# Os06g0300600, Decoy, Oryza sativa

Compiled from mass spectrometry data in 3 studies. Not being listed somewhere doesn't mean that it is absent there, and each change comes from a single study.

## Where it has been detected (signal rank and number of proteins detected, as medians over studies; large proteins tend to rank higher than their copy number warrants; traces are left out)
cultured cells; rank 680 of 1900 (1 study)
leaf; rank 2800 of 7700 (2 studies, 1900 to 3700)
seed; rank 2900 of 6000 (1 study)